## ATP6V1E1 ATPase H+ transporting V1 subunit E1, Macaca mulatta [A0A1D5Q5L0]

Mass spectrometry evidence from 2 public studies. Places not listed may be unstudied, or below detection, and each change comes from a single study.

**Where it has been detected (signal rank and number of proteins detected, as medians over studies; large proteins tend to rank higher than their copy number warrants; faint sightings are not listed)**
dorsolateral prefrontal cortex; rank 110 of 1100 (1 study)
frontal pole; rank 280 of 6000 (1 study)
hippocampus; rank 290 of 5800 (1 study)
superior temporal gyrus; rank 300 of 6000 (1 study)
supramarginal gyrus; rank 320 of 6200 (1 study)
hypothalamus; rank 450 of 6100 (1 study)
entorhinal cortex; rank 210 of 1300 (1 study)
kidney; rank 460 of 5900 (1 study)
primary visual cortex; rank 250 of 1200 (1 study)
pituitary gland; rank 1200 of 7200 (1 study)
lung; rank 1400 of 6200 (1 study)
carotid artery; rank 1300 of 4500 (1 study)
skin of back; rank 1400 of 5300 (1 study)
adrenal gland; rank 1900 of 7100 (1 study)
heart; rank 1300 of 3300 (1 study)
thymus; rank 1900 of 6800 (1 study)
spleen; rank 1900 of 6400 (1 study)
cecum; rank 1900 of 6500 (1 study)
femoral artery; rank 1400 of 3500 (1 study)
pancreas; rank 1800 of 5300 (1 study)
stomach; rank 2100 of 6600 (1 study)
duodenum; rank 2000 of 5900 (1 study)
aortic arch; rank 1900 of 4800 (1 study)
ileocecum; rank 2000 of 5300 (1 study)
femoral vein; rank 1800 of 3300 (1 study)
facial skin; rank 1900 of 3400 (1 study)
thyroid gland; rank 2400 of 5000 (1 study)
liver; rank 2600 of 4900 (1 study)
ovary; rank 2500 of 4400 (1 study)
fallopian tube; rank 4000 of 6400 (1 study)